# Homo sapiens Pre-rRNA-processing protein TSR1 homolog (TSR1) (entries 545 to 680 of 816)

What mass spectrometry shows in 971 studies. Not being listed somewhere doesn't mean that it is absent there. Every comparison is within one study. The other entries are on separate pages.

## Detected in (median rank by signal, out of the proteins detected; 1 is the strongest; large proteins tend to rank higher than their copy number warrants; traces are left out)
jejunal enteroids | no. 3800 of 6700 (1 study)
kidney | no. 3700 of 6400 (1 study)
HLE-B3 cells | no. 3200 of 4600 (1 study)
pancreatic tumor | no. 4200 of 8200 (2 studies, 3200 to 5300)
colorectal tumor | no. 4200 of 8000 (2 studies)
pancreas | no. 3400 of 5400 (2 studies, 2900 to 3900)
iPSC-derived microglia | no. 3900 of 6700 (2 studies, 3300 to 4400)
stem cell-derived islets | no. 3200 of 4700 (1 study)
intestinal organoid monolayers (Homo sapiens with microbial community) | no. 3800 of 6300 (1 study)
astrocytes (Homo sapiens with Severe acute respiratory syndrome coronavirus 2) | no. 3600 of 5600 (1 study)
midbrain organoids | no. 3800 of 6300 (1 study)
skin tumor | no. 3900 of 6500 (1 study)
brain | no. 3900 of 6300 (1 study)
brain organoids (Homo sapiens with Oropouche virus) | no. 3500 of 5200 (1 study)
iPSC-derived dopaminergic neurons | no. 4600 of 8800 (1 study)
vertebra bone marrow | no. 3600 of 5400 (1 study)
monocyte-derived macrophages | no. 3800 of 5900 (3 studies, 3500 to 4200)
pelvis bone marrow | no. 3700 of 5500 (1 study)
hepatic stellate cells | no. 4000 of 6400 (1 study)
liver | no. 4000 of 6600 (2 studies, 3400 to 4600)
bone marrow mesenchymal stromal cells | no. 4000 of 5800 (1 study)
induced hepatocytes | no. 4000 of 5900 (1 study)
colon goblet cells | no. 4300 of 6800 (1 study)
microglia | no. 4500 of 7200 (1 study)
pancreatic neuroendocrine neoplasm | no. 4400 of 7000 (1 study)
articular chondrocytes | no. 4600 of 7200 (1 study)
transplanted colon organoids | no. 4700 of 6700 (1 study)

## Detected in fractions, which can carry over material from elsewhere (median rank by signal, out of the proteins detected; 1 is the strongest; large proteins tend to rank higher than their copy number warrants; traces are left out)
SiHa cells, cytoplasm | no. 160 of 2200 (1 study)
Jurkat cells, extracellular vesicles | no. 220 of 3600 (1 study)
AC16 cells, extracellular vesicles | no. 250 of 2000 (1 study)
fibroblasts, nucleus (Homo sapiens with Murine respirovirus) | no. 720 of 6600 (1 study)
fibroblasts, nucleus | no. 740 of 6600 (1 study)
K562 cells, NP-40-soluble fraction | no. 700 of 5400 (1 study)
naive pluripotent stem cells, chromatin | no. 720 of 5600 (1 study)
MM.1S cells, cell surface | no. 520 of 2900 (1 study)
virions (Zaire ebolavirus with Homo sapiens) | no. 600 of 3300 (1 study)
IMR-90 cells, insoluble fraction | no. 900 of 7300 (1 study)
SU-DHL-5 cells, chromatin | no. 710 of 3400 (1 study)
HEK293 cells, polysome fractions 11-20 | no. 590 of 2300 (1 study)
Huh7 cells, cytoplasm | no. 990 of 5700 (1 study)
HEK293 cells, cytosol | no. 770 of 3500 (1 study)
Huh7 cells, nucleus | no. 860 of 4200 (1 study)
MDA-MB-231 cells, sheddome supernatant | no. 600 of 2100 (1 study)
HCT116 cells, cytoplasm | no. 760 of 3000 (2 studies, 590 to 920)
HCT116 cells, nucleus | no. 750 of 2900 (2 studies, 460 to 1000)
HEK293F cells, cytoplasm | no. 1100 of 5700 (1 study)
metastatic melanoma tissue, extracellular vesicles | no. 1200 of 6000 (1 study)
HEK293 cells, polysome fractions 9-10 | no. 830 of 2900 (1 study)
K562 cells, lysosomal insoluble fraction | no. 970 of 3600 (1 study)
HEK293T cells, microsomes | no. 1300 of 6400 (1 study)
rhabdomyosarcoma cells, membranes | no. 1200 of 4500 (1 study)
HEK293 cells, chromatin | no. 1200 of 4500 (1 study)
HEK293T cells, extracellular vesicles | no. 1200 of 4200 (1 study)
fibroblasts, cytosol (Homo sapiens with Murine respirovirus) | no. 1500 of 5900 (1 study)
HEK293F cells, nucleus | no. 1500 of 5100 (1 study)
fibroblasts, cytosol | no. 1600 of 6100 (1 study)

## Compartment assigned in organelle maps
nucleus | U2OS cells, NCI-H1568 cells, NCI-H727 cells, HEK293 cells

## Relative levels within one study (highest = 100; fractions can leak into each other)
U-937 cells 100, SD-1 cells 94, UT-7 cells 89, EOL-1 cells 87, down to MM1 cells 30
KYSE-270 cells 100, SU.86.86 cells 98, COR-L24 cells 36, TT cells 15
2102Ep cells 100, embryonic stem cells 25, foreskin fibroblasts 13
induced pluripotent stem cells 100, iPSC-derived endothelial cells 37, HUVEC 34
HCT116 cells 100, HEK293T cells 86, RPE1 cells 53, U2OS cells 41
HuH-1 cells 100, HLF cells 79, HuH-6 cells 69, PH5CH hepatocytes 68, down to SNU-387 cells 18
NCI-H1975 cells 100, BLM cells 92, SK-MEL-147 cells 82, SK-MEL-2 cells 81, down to MCF7 cells 38
MIA PaCa-2 cells 100, AsPC-1 cells 72, Panc 10.05 cells 70, PANC-1 cells 62, down to SW1990 cells 43
K562 cells 100, RKO cells 98, HEK293 cells 57, HepG2 cells 54, down to GAMG cells 24
HuH-1 cells 100, HLF cells 78, Huh-6 cells 69, PH5CH cells 67, down to SNU-387 cells 17
ES-2 cells 100, IGROV1 cells 74, A2780 cells 74, OVSAHO cells 62, down to KURAMOCHI cells 35
fractions of HEK293T cells: microsomes 100, whole 91, REEP5-positive ER membrane vesicles 57
fractions of HEK293T cells: microsomes 100, whole 61, SEC61b-positive ER membrane vesicles 47
fractions of MDA-MB-231 cells: small extracellular vesicles 100, large extracellular vesicles 68, blebbisomes 56, motile vesicles 35

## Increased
CR-1-31-B (10 nM, 36 h) vs DMSO — human A375 melanoma cells — 1.6x (n=4)
shRPL3 with RPL3L expression vs parental RPL3-expressing cells, both with doxycycline for 8 days — human AC16 cardiomyocyte cell line cells — 1.7x (n=3)
EBV infection (2 days) vs uninfected — primary B cells isolated from human peripheral blood and cultured — 2.5x (n=3)
EBV infection (4 days) vs uninfected — primary B cells isolated from human peripheral blood and cultured — 3x (n=3)
EBV infection (7 days) vs uninfected — primary B cells isolated from human peripheral blood and cultured — 2.4x (n=3)
EBV infection (14 days) vs uninfected — primary B cells isolated from human peripheral blood and cultured — 2x (n=3)
EBV infection (28 days) vs uninfected — primary B cells isolated from human peripheral blood and cultured — 1.9x (n=3)
triple-negative breast tumor vs matched adjacent non-tumor tissue — surgically resected breast tissue from patients with triple-negative breast cancer — 1.8x (n=9)
TNFa-mix vs untreated — human Caco-2 cells — 2.1x (n=6)
anti-CD3/CD28 activation (12 h) vs unstimulated — human CD4+ T cells isolated from peripheral blood — 5.3x (n=3)
anti-CD3/CD28 activation with IL-2 (24 h) vs unstimulated — human CD8+ T cells isolated from peripheral blood — quantified only in CD8 24 h (n=3)
colon tumour vs non-tumour mucosa — extracellular vesicles isolated from the interstitium of human colon tissue — 2.3x (n=10)
colorectal cancer tumor vs adjacent normal tissue — colon tissue from colorectal cancer patients — 1.5x (n=45)
Barrett's esophagus vs normal esophagus — esophageal biopsies from humans — 1.7x (n=5)
heat shock vs control — crude chromatin fraction of human HEK293 cells — 2.8x (n=3)
heat shock followed by recovery vs control — crude chromatin fraction of human HEK293 cells — 2.9x (n=3)
MG132 vs DMSO in cysteine-free medium — human HEK293T cells — 1.6x (n=4)
MERS-CoV infection (24 h) vs mock — human Huh7 hepatoma cells — 1.3x (n=3)
iPSC 201B7 vs parental dermal fibroblasts — human induced pluripotent stem cells 201B7 vs human dermal fibroblasts HDF1388 in culture — 3x (n=3)
JC polyomavirus infection (day 21) vs mock infection — small extracellular vesicles from the supernatant of human iPSC-derived astrocytes — quantified only in JCPyV D21 (n=4)
JC polyomavirus infection (day 28) vs mock infection — small extracellular vesicles from the supernatant of human iPSC-derived astrocytes — quantified only in JCPyV D28 (n=4)
chronic BRAF-inhibitor resistant vs parental, both DMSO-treated — human K029A melanoma cells — 1.9x (n=3)
classical Hodgkin lymphoma cells vs germinal centre B cells — laser-microdissected cells from FFPE lymph node tissue of a patient with composite lymphoma — 4.8x (n=4, technical repeats)
stimulation (anti-CD3/CD28, IL-12, IL-18, 18 h) vs IL-2 only — IL-2 expanded human MAIT cells isolated from blood and cultured — 1.6x (n=4)
IGF1 supplementation vs none, day 3 of differentiation — primary human myotubes differentiated in culture from skeletal muscle myoblasts in serum-free medium — 1.7x (n=4)
PRLX-93936 (500 nM, 10 h) vs DMSO — human PANC-1 pancreatic cancer cells — 1.7x (n=3)
long-term zinc treatment vs untreated — human PC-3 prostate cancer cells — 1.9x (n=3)
48 h after enzymatic dissociation vs undissociated monolayer — human induced pluripotent stem cell-derived retinal pigment epithelium monolayers — 1.4x (n=3)
CPSF6 knockdown vs non-silencing control, both at 39 °C — human U-2 OS osteosarcoma cells — 1.5x (n=4)
IDN-6556 added to TNF plus Smac mimetic (7 h) — culture supernatant of human U937 cells — 2.1x (n=4)

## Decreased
vemurafenib (24 h) vs untreated — human A375 melanoma cells — 1.6x (n=3)
bleomycin (60 ug/mL, 72 h) vs DMSO control — human A549 lung adenocarcinoma cells — 1.7x (n=5)
doxycycline-induced EWSR1-FLI1 knockdown vs untreated — human A673 Ewing sarcoma cells with doxycycline-inducible EWSR1-FLI1 shRNA — 1.8x (n=3)
osteogenic induction for 14 days vs growth medium (day 0), mock control cells — human ASC/TERT1 adipose-derived mesenchymal stem cells carrying an empty vector — 2.7x (n=3)
osteogenic induction for 14 days vs growth medium (day 0), control shRNA cells — human ASC/TERT1 adipose-derived mesenchymal stem cells carrying a control shRNA vector — 2.9x (n=3)
day 43 vs day 0 of differentiation — human cerebral organoids derived from stem cells — 1.5x (n=4)
day 70 vs day 0 of differentiation — human cerebral organoids derived from stem cells — 1.6x (n=4)
day 120 vs day 0 of differentiation — human cerebral organoids derived from stem cells — 1.6x (n=4)
1% O2 vs 20% O2 for 7 days — primary human coronary artery endothelial cells cultured for 7 days — 1.5x (n=5)
cortical organoids (IDMA medium) vs undifferentiated iPSCs — 10-week cortical organoids differentiated from human induced pluripotent stem cells vs human induced pluripotent stem cells (UCLiOO017-A-1 line) — 6x (n=3)
cortical organoids (BrainPhys medium) vs undifferentiated iPSCs — 10-week cortical organoids differentiated from human induced pluripotent stem cells vs human induced pluripotent stem cells (UCLiOO017-A-1 line) — 5.2x (n=3)
STM METTL3 inhibitor vs DMSO — cultured human cells — 1.5x (n=4)
LIN28B siRNA vs non-targeting control siRNA — human Daoy medulloblastoma cells — 1.7x (n=3)
14 days of differentiation (PBS) vs undifferentiated — human neural stem cells differentiated in culture for 14 days vs human neural stem cells in culture — 1.8x (n=3)
embryoid body differentiation vs undifferentiated stem cells — embryoid bodies differentiated from human H9 embryonic stem cells vs human H9 embryonic stem cells — 1.5x (n=3)
embryoid body differentiation vs undifferentiated stem cells — embryoid bodies differentiated from human HS980 embryonic stem cells vs human HS980 embryonic stem cells — 1.6x (n=3)
5 µM FRB44 vs untreated — patient-derived GNS166 glioma stem cells cultured as adherent neural stem cell cultures — 1.5x (n=4)
YRDC knockdown vs control knockdown, both in high threonine medium — human GSC456 glioblastoma stem cells — 1.3x (n=4)
gefitinib-resistant HCC827/GR vs parental HCC827 — human HCC827 lung adenocarcinoma cells — 1.6x (n=3)
TGFB1 (10 ng/mL, 48 h) vs untreated — human HCCLM3 hepatocellular carcinoma cells — 1.5x (n=3)
chronic heat stress 39 °C for 1 day vs 37 °C, wild type — human HEK293T cells — 1.7x (n=3)
chronic heat stress 39 °C for 4 days vs 37 °C, wild type — human HEK293T cells — 2.2x (n=3)
chronic heat stress 39 °C for 4 days vs 37 °C, Hsp90α knockout — human HEK293T cells — 2.6x (n=3)
chronic heat stress 39 °C for 4 days vs 37 °C, Hsp90β knockout — human HEK293T cells — 2.4x (n=3)
NDUFB10 knockout vs wild type — human HEK293T cells — 1.6x (n=3)
day 12 of hepatogenic differentiation vs day 0 undifferentiated — human induced pluripotent stem cells undergoing hepatogenic differentiation — 2.2x (n=4)
narciclasine (24 h) vs DMSO — human HMC3 microglial cells — 1.6x (n=3)
Torin2 (24 h) vs DMSO — human HMC3 microglial cells — 1.7x (n=3)
miR-940 overexpression vs control pre-miR transfection — human HT-1080 fibrosarcoma cells — 1.6x (n=4)
ionizing radiation-induced senescence vs proliferating cells — human hTERT RPE-1 retinal pigment epithelial cells — 3.1x (n=4)
day 7 vs day 0 of differentiation — human imBMEP-A immortalized bone marrow erythroid progenitor cells — 17x (n=8)
Inflachromene (5 days) vs untreated — proliferative early-passage human IMR90 lung fibroblasts — 1.6x (n=3)
induced hepatocytes vs iPSCs, both control — induced hepatocytes differentiated from human iPSCs in culture vs human induced pluripotent stem cells — 3.6x (n=5)
Ngn2-induced neurons (18 days) vs hiPSCs — human hiPSC-derived Ngn2-induced neurons vs human hiPSCs — 4.5x (n=2)
differentiation time point 10 vs time point 1 — human iPSC-derived NGN2-induced glutamatergic neurons — 3x (n=2)